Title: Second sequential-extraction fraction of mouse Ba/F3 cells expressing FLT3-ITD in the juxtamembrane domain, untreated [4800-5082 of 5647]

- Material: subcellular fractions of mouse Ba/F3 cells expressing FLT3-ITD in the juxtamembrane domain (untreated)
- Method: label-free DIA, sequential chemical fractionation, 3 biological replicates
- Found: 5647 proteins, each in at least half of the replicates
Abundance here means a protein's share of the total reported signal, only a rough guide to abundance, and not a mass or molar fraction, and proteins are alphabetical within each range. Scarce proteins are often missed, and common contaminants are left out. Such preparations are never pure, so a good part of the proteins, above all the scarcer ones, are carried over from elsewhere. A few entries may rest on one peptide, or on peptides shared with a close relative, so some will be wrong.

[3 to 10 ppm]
symbol	known location
Aaas	nucleus and nuclear pore complex
Abhd17c	recycling endosome membrane and cell projection
Acad11	peroxisome and mitochondrion
Acat2	cytoplasm and cytosol
Adam15	endomembrane system and cell junction
Adam17	cell membrane and secreted
Adgre1	cell membrane
Adgrg3	cell membrane
Akr1b10	
Akt1s1	cytoplasm and cytosol
Alkbh7	mitochondrion
Alms1	cytoplasm and cytoskeleton
Amfr	endoplasmic reticulum
Ankrd44	
Ap5m1	cytoplasm and cytosol
Ap5z1	cytoplasm and nucleus
Apobec3	cytoplasm
Arap1	cytoplasm and Golgi
Arap3	cytoplasm and cell membrane
Arnt	nucleus
Atl2	endoplasmic reticulum
Atp13a1	endoplasmic reticulum
B4galt1	Golgi and cell membrane
B4galt5	Golgi
Baz2a	nucleus and nucleolus
Bicral	
Bloc1s2	cytoplasm and cytoskeleton
Borcs6	lysosome
Btd	secreted and extracellular space
Cant1	endoplasmic reticulum and Golgi
Casc3	cytoplasm and perinuclear region
Cask	nucleus and cytoplasm
Ccdc6	cytoplasm and cytoskeleton
Ccdc92	cytoplasm and cytoskeleton
Cd300lf	cell membrane
Cdadc1	cytoplasm and nucleus
Cdca7l	cytoplasm and nucleus
Cdkn2c	
Cenpa	nucleus and chromosome
Cep350	cytoplasm and cytoskeleton
Cep83	cytoplasm and cytoskeleton
Cfap99	
Chd6	nucleus and nucleoplasm
Chmp6	endomembrane system and endosome membrane
Cinp	nucleus
Clec16a	endosome membrane and lysosome
Coa5	
Coa7	mitochondrion
Coq4	mitochondrion
Coq5	mitochondrion
Crot	peroxisome
Ctdspl2	
Cuedc1	
Cyb5r4	endoplasmic reticulum
Dap	
Dcaf13	nucleus and nucleolus
Ddhd2	cytoplasm and cytosol
Ddx19b	
Ddx52	nucleus and nucleolus
Dedd	cytoplasm and nucleus
Dennd4a	
Depdc5	lysosome and cytoplasm
Dgat1	endoplasmic reticulum
Dgcr6	
Dgkz	nucleus and cytoplasm
Dicer1	cytoplasm
Dip2a	cell membrane and mitochondrion
Dnmbp	cytoplasm and Golgi
Dop1a	Golgi
Ecd	cytoplasm and nucleus
Eci2	mitochondrion and peroxisome
Edem3	endoplasmic reticulum
Eef2k	
Eif2ak4	cytoplasm
Elk3	nucleus
Elk4	nucleus
Emc1	endoplasmic reticulum
Emp3	membrane
Entpd6	Golgi and secreted
Epn1	cytoplasm and cell membrane
Ern1	endoplasmic reticulum
Etnk1	cytoplasm
Faim	cytoplasm
Fam3a	secreted
Fan1	nucleus
Fbln1	secreted and extracellular space
Fcf1	nucleus and nucleolus
Fgd3	cytoplasm and cytoskeleton
Flt3	membrane and endoplasmic reticulum
Fuk	
Fundc2	mitochondrion and nucleus
Galns	lysosome
Gan	cytoplasm and cytoskeleton
Gbp7	cytoplasmic vesicle membrane
Gemin8	nucleus and gem
Gfm2	mitochondrion
Ggnbp2	cytoplasmic vesicle
Glb1l	secreted
Gmppa	cytoplasm
Gnpda1	cytoplasm
Golt1b	Golgi
Gpbp1l1	nucleus
Gtpbp2	
Hdac8	nucleus and chromosome
Hgsnat	lysosome
Hhex	nucleus and nuclear body
Hs1bp3	
Hs2st1	Golgi
Hsd17b11	endoplasmic reticulum and lipid droplet
Ikbkb	cytoplasm and nucleus
Inpp5k	endoplasmic reticulum and cytoplasm
Ipo11	cytoplasm and nucleus
Ipo8	cytoplasm and nucleus
Iqsec1	cytoplasm and nucleus
Jakmip1	cytoplasm and cytoskeleton
Jtb	membrane and mitochondrion
Katna1	cytoplasm and midbody
Kctd1	nucleus
Kctd10	nucleus
Kdm7a	nucleus
Kiaa2013	membrane
Kif3a	cytoplasm and cytoskeleton
Klf16	nucleus
Kyat1	cytoplasm and cytosol
Lcmt1	
Lmo4	
Lonp2	peroxisome
Lpcat4	endoplasmic reticulum
Lrrc8c	cell membrane and endoplasmic reticulum
Lrsam1	cytoplasm
Lztfl1	cytoplasm
Man1b1	endoplasmic reticulum
Map3k20	cytoplasm and nucleus
Map4k2	cytoplasm and basolateral cell membrane
Mcee	mitochondrion
Me1	cytoplasm
Melk	cell membrane
Mia2	endoplasmic reticulum
Mia3	endoplasmic reticulum
Mindy1	
Mipep	mitochondrion
Mis18a	nucleus and chromosome
Mkln1	cytoplasm and cytosol
Mknk1	
Mlf2	cytoplasm and nucleus
Mlst8	lysosome and cytoplasm
Mrpl10	mitochondrion
Mrpl2	mitochondrion
Mrpl22	mitochondrion
Mrpl32	mitochondrion
Mrps12	mitochondrion
Mt2	
Mterf2	mitochondrion
Myd88	cytoplasm and nucleus
Myl10	
Nav1	cytoplasm and cytoskeleton
Nckap5l	cytoplasm and cytoskeleton
Ncln	endoplasmic reticulum
Ndel1	cytoplasm and cytoskeleton
Net1	cytoplasm and nucleus
Nf2	cell membrane and cell projection
Ngrn	nucleus and secreted
Nhlrc3	
Nme6	
Nmnat1	nucleus and cytoplasm
Nol12	nucleus and nucleolus
Nphp3	cell projection and cilium
Nsmaf	
Nup133	nucleus and nuclear pore complex
Nwd1	cytoplasm and cytosol
Osbpl1a	late endosome
Otud7b	cytoplasm and nucleus
P3h1	endoplasmic reticulum and secreted
Pank1	nucleus and nucleolus
Pcyt1a	cytoplasm and cytosol
Pcyt2	
Pdss2	mitochondrion
Pdxp	cytoplasm and cytosol
Pex14	peroxisome
Pex3	peroxisome
Pglyrp1	cytoplasm and secreted
Phf12	nucleus
Pi4k2b	cytoplasm and cytosol
Pla2g12a	secreted and cytoplasm
Plaur	cell membrane and secreted
Pnpo	
Ppp1r11	
Ppp1r13l	cytoplasm and nucleus
Ppp1r2	
Prr14	chromosome and nucleus
Prr14l	
Psme4	cytoplasm and cytosol
Ptprcap	membrane
Qsox1	Golgi and secreted
Qtrt2	cytoplasm and mitochondrion
Rab27b	membrane and late endosome
Rab37	cytoplasmic vesicle and cell projection
Rabgef1	cytoplasm and early endosome
Rabif	
Rad51b	nucleus
Ranbp10	cytoplasm and nucleus
Rassf2	nucleus and cytoplasm
Rb1cc1	nucleus and cytoplasm
Rbm41	
Rbm48	
Rc3h1	cytoplasm and p-body
Rdh14	
Reep6	endoplasmic reticulum and cytoplasmic vesicle
Rfx2	nucleus and cytoplasm
Rgs14	nucleus and pml body
Ric1	cytoplasm and cytosol
Rint1	cytoplasm and endoplasmic reticulum
Riok2	cytoplasm
Ripor1	cytoplasm and Golgi
Rlf	
Scaf1	nucleus
Scarb1	cell membrane and membrane
Scarb2	lysosome
Sccpdh	
Scrn2	
Sdhaf2	mitochondrion
Secisbp2l	
Serping1	secreted
Setd1b	nucleus and chromosome
Sfmbt1	nucleus
Smurf2	nucleus and cytoplasm
Sp140	
Spdl1	cytoplasm and cytoskeleton
Spg11	cytoplasm and cytosol
Spns2	cell membrane and endosome membrane
Sptlc1	endoplasmic reticulum
Srgap2	cell membrane and cell projection
Ssbp4	
Stk3	cytoplasm and nucleus
Stk35	nucleus and nucleolus
Syne1	nucleus and cytoplasm
Taf1c	nucleus and nucleolus
Taf1d	nucleus
Taf4b	nucleus and cytoplasm
Tarbp2	cytoplasm and perinuclear region
Tbc1d10c	
Tcn2	secreted
Tfcp2	nucleus
Tfeb	nucleus and cytoplasm
Tgfbrap1	cytoplasm and early endosome
Tgoln2	cell membrane and Golgi
Thbs1	secreted and cell surface
Thtpa	cytoplasm
Thumpd2	nucleus
Tigar	cytoplasm and nucleus
Timm9	mitochondrion
Tm4sf4	membrane
Tm7sf3	cell membrane
Tmem176b	nucleus
Tmem63a	lysosome and early endosome membrane
Tradd	nucleus and cytoplasm
Traf3ip1	cytoplasm and cytoskeleton
Trim14	mitochondrion and cytoplasmic vesicle
Trmt10c	mitochondrion
Trmt11	cytoplasm
Trub1	nucleus and cytoplasm
Tspan14	cell membrane
Tsr3	cytoplasm
Tti1	cytoplasm
Ube2g2	endoplasmic reticulum and lipid droplet
Ube2r2	
Ubr1	cytoplasm and cytosol
Urm1	cytoplasm
Usp37	nucleus and chromosome
Uvssa	chromosome
Vwa8	mitochondrion
Wdr59	lysosome
Xrcc4	nucleus and chromosome
Zbtb11	nucleus and nucleolus
Zbtb45	nucleus
Zbtb8os	
Zfp101	
Zfp362	
Zfp36l2	nucleus and cytoplasm
Znf146	nucleus
Znf668	nucleus
Zswim3	
Zyg11b	